**Proteins in the organelle fraction of uninfected human fibroblasts [1-512 of 6663]**

Human fibroblasts in culture were fractionated into nuclear, organelle and cytosolic portions. This page describes the organelle fraction, made up mainly of membrane-bound compartments, from cells that were not infected.

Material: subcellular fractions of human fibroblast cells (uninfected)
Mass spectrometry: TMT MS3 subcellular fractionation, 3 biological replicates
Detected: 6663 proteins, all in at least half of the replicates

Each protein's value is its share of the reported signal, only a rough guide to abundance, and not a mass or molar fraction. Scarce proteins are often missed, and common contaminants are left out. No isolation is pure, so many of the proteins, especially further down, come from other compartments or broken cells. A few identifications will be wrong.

gene name	accession	abundance (%)
AHNAK	Q09666	1.5
PLEC	Q15149	0.57
GAPDH	P04406	0.46
MYOF	Q9NZM1	0.44
DYNC1H1	Q14204	0.4
COL6A3	P12111	0.38
MYH9	P35579	0.33
HSPA5	P11021	0.3
HSP90B1	P14625	0.3
FLNA	P21333	0.29
EEF1A1	P68104	0.27
CALR	P27797	0.26
GOLGB1	Q14789	0.26
EEF2	P13639	0.26
GCN1	Q92616	0.25
MAP1B	P46821	0.25
MAP4	P27816	0.25
VIM	P08670	0.24
ANXA2	P07355	0.24
MACF1	Q9UPN3	0.23
DST	Q03001	0.23
FN1	P02751	0.23
HSPD1	P10809	0.23
SPTAN1	Q13813	0.2
P4HB	P07237	0.2
RRBP1	Q9P2E9	0.2
HDLBP	Q00341	0.2
LRP1	Q07954	0.2
HSPA9	P38646	0.19
SERPINH1	P50454	0.19
CKAP5	Q14008	0.19
ANPEP	P15144	0.19
SPTBN1	Q01082	0.18
ACTA2	P62736	0.18
ALDOA	P04075	0.18
MTHFD1	P11586	0.18
VCL	P18206	0.18
EIF3A	Q14152	0.17
TLN1	Q9Y490	0.17
MSN	P26038	0.17
RPS3	P23396	0.16
COL12A1	Q99715	0.16
CANX	P27824	0.16
PDIA4	P13667	0.16
EIF4G1	Q04637	0.16
UTRN	P46939	0.16
FLNC	Q14315	0.15
LRPPRC	P42704	0.15
PDIA3	P30101	0.14
THBS1	P07996	0.14
RPN1	P04843	0.14
CKAP4	Q07065	0.14
PA2G4	Q9UQ80	0.14
RPL3	P39023	0.14
ATP1A1	P05023	0.14
RPS3A	P61247	0.13
HSPA8	P11142	0.13
CLTC	Q00610	0.13
SND1	Q7KZF4	0.13
GOLGA4	Q13439	0.13
EZR	P15311	0.13
EHD2	Q9NZN4	0.13
DNAJC13	O75165	0.13
TNC	P24821	0.13
EEA1	Q15075	0.12
PRKDC	P78527	0.12
ATP2A2	P16615	0.12
ATP5F1B	P06576	0.12
GANAB	Q14697	0.12
RPL5	P46777	0.12
KTN1	Q86UP2	0.12
SACS	Q9NZJ4	0.12
ITGB1	P05556	0.12
CAVIN1	Q6NZI2	0.12
IGF2R	P11717	0.12
GLG1	Q92896	0.12
IQGAP1	P46940	0.12
COL1A1	P02452	0.11
RPL4	P36578	0.11
CALU	O43852	0.11
MYO1C	O00159	0.11
MVP	Q14764	0.11
VDAC1	P21796	0.11
HADHA	P40939	0.11
CCT5	P48643	0.11
MDH2	P40926	0.11
EEF1A2	Q05639	0.11
EEF1G	P26641	0.11
LMNA	P02545	0.1
ACTG1	P63261	0.1
TRIP11	Q15643	0.1
CNOT1	A5YKK6	0.1
COL1A2	P08123	0.1
UACA	Q9BZF9	0.1
TFRC	P02786	0.1
H4C1	P62805	0.1
HSP90AA1	P07900	0.1
RPS2	P15880	0.1
FKBP10	Q96AY3	0.098
ATP5F1A	P25705	0.098
RPL10A	P62906	0.097
PRKCSH	P14314	0.097
RPS4X	P62701	0.096
PABPC1	P11940	0.096
MME	P08473	0.095
ACTN1	P12814	0.095
AP2B1	P63010	0.095
EPB41L2	O43491	0.094
MAP1A	P78559	0.094
PABPC4	Q13310	0.094
PPIB	P23284	0.092
CCT3	P49368	0.091
G3BP1	Q13283	0.091
MYLK	Q15746	0.091
RACK1	P63244	0.091
UPF1	Q92900	0.091
CCT8	P50990	0.09
MYO1B	O43795	0.09
PRRC2C	Q9Y520	0.09
MYH10	P35580	0.088
SEPTIN9	Q9UHD8	0.087
HYOU1	Q9Y4L1	0.087
CALD1	Q05682	0.087
FAT1	Q14517	0.086
DDX3X	O00571	0.086
RPL17	P18621	0.086
CORO1C	Q9ULV4	0.085
LMO7	Q8WWI1	0.085
ESYT1	Q9BSJ8	0.085
CCT2	P78371	0.085
SERBP1	Q8NC51	0.085
UGGT1	Q9NYU2	0.084
RPL7A	P62424	0.084
EIF4G2	P78344	0.084
ATL3	Q6DD88	0.084
VCP	P55072	0.084
ATP2B1	P20020	0.083
AP2A1	O95782	0.082
RPS9	P46781	0.082
SEPTIN2	Q15019	0.082
ASCC3	Q8N3C0	0.082
RPL7	P18124	0.082
EIF5B	O60841	0.081
ALCAM	Q13740	0.081
TUFM	P49411	0.081
ITGAV	P06756	0.081
RPL21	P46778	0.08
RPL10	P27635	0.08
RPL23	P62829	0.08
TAGLN	Q01995	0.079
DDX1	Q92499	0.079
SYNCRIP	O60506	0.079
CTNND1	O60716	0.079
COL6A1	P12109	0.079
GLUD1	P00367	0.078
RPL24	P83731	0.078
CD44	P16070	0.078
RPL8	P62917	0.078
COPA	P53621	0.077
RPL14	P50914	0.076
TCP1	P17987	0.076
RPS23	P62266	0.076
NSF	P46459	0.075
HEXB	P07686	0.075
LAMC1	P11047	0.075
BCAP31	P51572	0.075
COL6A2	P12110	0.075
FARSB	Q9NSD9	0.074
PRDX1	Q06830	0.074
SEC23A	Q15436	0.073
RANBP2	P49792	0.073
EEF1B2	P24534	0.073
ACO2	Q99798	0.073
EPRS1	P07814	0.072
GALNT2	Q10471	0.072
CTSB	P07858	0.072
LARP1	Q6PKG0	0.072
TMED10	P49755	0.072
RPL13A	P40429	0.071
VAPA	Q9P0L0	0.071
EIF2S2	P20042	0.071
ACSL4	O60488	0.07
EIF3C	Q99613	0.07
CAST	P20810	0.07
RPL23A	P62750	0.07
HK1	P19367	0.07
PSAP	P07602	0.07
MYO5A	Q9Y4I1	0.07
RPS17	P08708	0.07
RPL9	P32969	0.07
P4HA1	P13674	0.07
ABCE1	P61221	0.069
CCT4	P50991	0.069
CTNNA1	P35221	0.069
RPSA	P08865	0.069
IMMT	Q16891	0.069
CCT7	Q99832	0.069
ASPH	Q12797	0.068
NOMO2	Q5JPE7	0.068
NNT	Q13423	0.068
LIMA1	Q9UHB6	0.068
MKI67	P46013	0.067
CAPRIN1	Q14444	0.067
H2BC18	Q5QNW6	0.067
RPS24	P62847	0.067
DOCK10	Q96BY6	0.067
RPL32	P62910	0.067
SMC4	Q9NTJ3	0.066
MTHFD1L	Q6UB35	0.066
RPS10	P46783	0.066
CAV1	Q03135	0.065
PLOD1	Q02809	0.065
EIF3B	P55884	0.065
SKIC3	Q6PGP7	0.065
IPO5	O00410	0.065
TRIO	O75962	0.064
FAM120A	Q9NZB2	0.064
EIF3D	O15371	0.064
NT5E	P21589	0.064
ALDH1L2	Q3SY69	0.064
ALDH18A1	P54886	0.064
RPS19	P39019	0.064
RPL6	Q02878	0.064
RPS8	P62241	0.064
RPN2	P04844	0.064
FBN1	P35555	0.064
SRPRA	P08240	0.064
DOCK7	Q96N67	0.063
RPS7	P62081	0.063
HSD17B4	P51659	0.063
MIA3	Q5JRA6	0.062
ACTN4	O43707	0.062
FLNB	O75369	0.062
PHB2	Q99623	0.062
RPLP0P6	Q8NHW5	0.062
RPS6	P62753	0.062
NUCB2	P80303	0.062
PLOD2	O00469	0.061
RPL34	P49207	0.061
PLS3	P13797	0.061
ARHGEF2	Q92974	0.061
ROCK2	O75116	0.061
FASN	P49327	0.06
OPA1	O60313	0.06
RPS16	P62249	0.06
HNRNPM	P52272	0.06
RPS13	P62277	0.06
SEC24C	P53992	0.06
CYB5R3	P00387	0.06
RAB1A	P62820	0.059
CCT6A	P40227	0.059
ABCF2	Q9UG63	0.059
HADHB	P55084	0.059
EEF1D	P29692	0.059
CSPG4	Q6UVK1	0.059
RPS27A	P62979	0.059
EIF2S3	P41091	0.059
OGDH	Q02218	0.059
RAB7A	P51149	0.059
TXNDC5	Q8NBS9	0.059
TM9SF3	Q9HD45	0.059
HNRNPU	Q00839	0.059
UBR4	Q5T4S7	0.059
FERMT2	Q96AC1	0.058
NUCB1	Q02818	0.058
RPS15	P62841	0.058
SYNE1	Q8NF91	0.058
ATP2B4	P23634	0.058
RPL35A	P18077	0.058
NCKAP1	Q9Y2A7	0.058
GOLGA2	Q08379	0.057
TOMM70	O94826	0.057
IGF2BP3	O00425	0.057
FKBP15	Q5T1M5	0.057
PITRM1	Q5JRX3	0.057
PHB1	P35232	0.057
XRCC5	P13010	0.057
SEPTIN7	Q16181	0.057
VDAC2	P45880	0.056
CLASP1	Q7Z460	0.056
TLN2	Q9Y4G6	0.056
MYCBP2	O75592	0.056
CSDE1	O75534	0.056
ACSL3	O95573	0.056
XRCC6	P12956	0.056
RPL13	P26373	0.056
LMAN1	P49257	0.056
FH	P07954	0.056
SHMT2	P34897	0.056
DDX6	P26196	0.056
DOCK5	Q9H7D0	0.056
SLC25A24	Q6NUK1	0.056
SLC25A3	Q00325	0.056
STAU1	O95793	0.055
LAMB1	P07942	0.055
RTCB	Q9Y3I0	0.055
PCM1	Q15154	0.055
BASP1	P80723	0.055
RPS15A	P62244	0.055
YBX1	P67809	0.055
ACADVL	P49748	0.055
TPP2	P29144	0.055
LONP1	P36776	0.055
IKBIP	Q70UQ0	0.055
UFL1	O94874	0.054
PDIA6	Q15084	0.054
FBN2	P35556	0.054
RPL11	P62913	0.054
MRC2	Q9UBG0	0.054
AP2M1	Q96CW1	0.054
RPL18A	Q02543	0.054
ILF3	Q12906	0.054
DIAPH1	O60610	0.054
EIF2S1	P05198	0.054
SPATS2L	Q9NUQ6	0.054
PLXNB2	O15031	0.053
EPHA2	P29317	0.053
CENPE	Q02224	0.053
EIF3L	Q9Y262	0.053
P4HA2	O15460	0.053
BTF3	P20290	0.053
GLS	O94925	0.053
SERPINE1	P05121	0.053
SNRNP200	O75643	0.053
ATAD3B	Q5T9A4	0.053
TMF1	P82094	0.052
RPS12	P25398	0.052
PRPF8	Q6P2Q9	0.052
CD109	Q6YHK3	0.052
DHX29	Q7Z478	0.052
SEC24D	O94855	0.052
SCFD1	Q8WVM8	0.052
ETF1	P62495	0.052
LUZP1	Q86V48	0.052
EGFR	P00533	0.052
CENPF	P49454	0.052
SMC3	Q9UQE7	0.052
PCNT	O95613	0.052
RNF213	Q63HN8	0.051
GPD2	P43304	0.051
AP3D1	O14617	0.051
LRRC59	Q96AG4	0.051
HNRNPK	P61978	0.051
SCP2	P22307	0.051
CIT	O14578	0.051
AIFM1	O95831	0.051
NCL	P19338	0.051
EIF2A	Q9BY44	0.051
EMC1	Q8N766	0.051
RPS11	P62280	0.051
COLGALT1	Q8NBJ5	0.05
AKAP13	Q12802	0.05
SRP54	P61011	0.05
PPFIBP1	Q86W92	0.05
PARP4	Q9UKK3	0.05
DHX30	Q7L2E3	0.05
GOT2	P00505	0.05
EIF4A2	Q14240	0.05
RCN1	Q15293	0.05
NDUFS1	P28331	0.05
RPL30	P62888	0.049
UBAP2L	Q14157	0.049
ITGA1	P56199	0.049
HNRNPR	O43390	0.049
ERC1	Q8IUD2	0.049
EIF3M	Q7L2H7	0.049
BZW1	Q7L1Q6	0.049
SEC63	Q9UGP8	0.049
IDH2	P48735	0.049
ILK	Q13418	0.049
RPL15	P61313	0.048
XRN1	Q8IZH2	0.048
RPS18	P62269	0.048
SEC31A	O94979	0.048
PTK7	Q13308	0.048
RAI14	Q9P0K7	0.048
WASHC2A	Q641Q2	0.048
CFL1	P23528	0.048
EIF3E	P60228	0.048
PXDN	Q92626	0.048
RPL12	P30050	0.048
SMC2	O95347	0.048
LETM1	O95202	0.048
TNKS1BP1	Q9C0C2	0.047
MPRIP	Q6WCQ1	0.047
EPS8	Q12929	0.047
TMED2	Q15363	0.047
WASHC5	Q12768	0.047
RTN4	Q9NQC3	0.047
COPG1	Q9Y678	0.047
IGF2BP1	Q9NZI8	0.047
PDCD6IP	Q8WUM4	0.047
SLIT2	O94813	0.047
ECE1	P42892	0.047
CTNNB1	P35222	0.047
TXLNA	P40222	0.047
RDX	P35241	0.047
MTDH	Q86UE4	0.046
ACLY	P53396	0.046
IGF2BP2	Q9Y6M1	0.046
EIF4B	P23588	0.046
LMAN2	Q12907	0.046
COPB1	P53618	0.046
ECPAS	Q5VYK3	0.046
SLC25A4	P12235	0.046
DOCK1	Q14185	0.046
CAVIN3	Q969G5	0.046
ERP29	P30040	0.046
SNX9	Q9Y5X1	0.046
SKIC2	Q15477	0.046
DYNC1LI1	Q9Y6G9	0.046
CLIP2	Q9UDT6	0.046
L1CAM	P32004	0.045
NBAS	A2RRP1	0.045
SEPTIN11	Q9NVA2	0.045
POR	P16435	0.045
DHX9	Q08211	0.045
KIF5B	P33176	0.045
LMOD1	P29536	0.045
NPM1	P06748	0.045
GIGYF2	Q6Y7W6	0.045
NUMA1	Q14980	0.045
TOP2A	P11388	0.045
CRYBG1	Q9Y4K1	0.045
SH3BP4	Q9P0V3	0.045
STOM	P27105	0.045
RPL31	P62899	0.045
AP3B1	O00203	0.045
RARS1	P54136	0.045
ROCK1	Q13464	0.045
TGOLN2	O43493	0.044
IARS2	Q9NSE4	0.044
DLD	P09622	0.044
RPL19	P84098	0.044
DIAPH3	Q9NSV4	0.044
ERBIN	Q96RT1	0.044
CS	O75390	0.044
SRP68	Q9UHB9	0.044
GCC2	Q8IWJ2	0.044
RTRAF	Q9Y224	0.044
LARS1	Q9P2J5	0.044
MOV10	Q9HCE1	0.044
ATXN2L	Q8WWM7	0.043
ZC3H7B	Q9UGR2	0.043
ACAT1	P24752	0.043
P3H1	Q32P28	0.043
DCTN1	Q14203	0.043
DNAJC3	Q13217	0.043
HSP90AB1	P08238	0.043
FKBP9	O95302	0.043
HLA-A	P04439	0.043
ATP5F1C	P36542	0.043
CPD	O75976	0.043
NUFIP2	Q7Z417	0.042
MTOR	P42345	0.042
PUM1	Q14671	0.042
NONO	Q15233	0.042
LTBP1	Q14766	0.042
FAP	Q12884	0.042
CCN1	O00622	0.042
DNM2	P50570	0.042
STK10	O94804	0.042
ANLN	Q9NQW6	0.042
COL3A1	P02461	0.042
ITGA2	P17301	0.042
COPB2	P35606	0.042
CDC42BPA	Q5VT25	0.042
EHD1	Q9H4M9	0.042
SLC3A2	P08195	0.041
CCDC47	Q96A33	0.041
ACTR3	P61158	0.041
PSMD1	Q99460	0.041
EIF5	P55010	0.041
PCBP2	Q15366	0.041
EIF3I	Q13347	0.041
EIF4A1	P60842	0.041
FXR1	P51114	0.041
ABCF1	Q8NE71	0.041
EDC4	Q6P2E9	0.041
METAP2	P50579	0.041
USP10	Q14694	0.041
CDC42BPB	Q9Y5S2	0.041
EIF4G3	O43432	0.041
G3BP2	Q9UN86	0.041
TMX3	Q96JJ7	0.041
RPL18	Q07020	0.041
TAGLN2	P37802	0.041
GOLIM4	O00461	0.04
FLOT1	O75955	0.04
AFG3L2	Q9Y4W6	0.04
EPS15L1	Q9UBC2	0.04
ARPC3	O15145	0.04
SMC1A	Q14683	0.04
EIF3H	O15372	0.04
MAN2A1	Q16706	0.04
VPS35	Q96QK1	0.04
TMEM214	Q6NUQ4	0.04
PALM2AKAP2	Q9Y2D5	0.04
ERP44	Q9BS26	0.04
CAMK2D	Q13557	0.04
PLXNA1	Q9UIW2	0.04
RPL22	P35268	0.04
CNP	P09543	0.04
SPECC1L	Q69YQ0	0.04
TOP2B	Q02880	0.04
MYL12B	O14950	0.04
ERLIN1	O75477	0.04
TRIOBP	Q9H2D6	0.04
TMED9	Q9BVK6	0.039
MXRA5	Q9NR99	0.039
YWHAE	P62258	0.039
EXOC2	Q96KP1	0.039

Secretory-pathway residents are prominent, including the ER chaperones BiP, endoplasmin, calreticulin, calnexin and protein disulfide-isomerases, together with golgin B1. Mitochondrial HSP60 and mortalin also appear. Abundant cytoskeletal proteins such as AHNAK and plectin show that the fraction is not pure.